**Vitis vinifera VIT_15s0021g02050, Phosphoglycerate mutase-like protein 1**

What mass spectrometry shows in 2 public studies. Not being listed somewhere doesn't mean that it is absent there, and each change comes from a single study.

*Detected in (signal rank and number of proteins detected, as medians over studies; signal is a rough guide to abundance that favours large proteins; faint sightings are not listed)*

- leaf petiole (Vitis vinifera with Grapevine red blotch virus); #1000 of 4000 (1 study)
- berry mesocarp; #640 of 1400 (1 study)
- leaf petiole; #1200 of 3900 (1 study)
- leaf (Vitis vinifera with Grapevine red blotch virus); #1300 of 3000 (1 study)
- young leaf; #1200 of 2400 (1 study)
- leaf; #1300 of 2900 (1 study)
- young leaf (Vitis vinifera with Grapevine red blotch virus); #1200 of 2400 (1 study)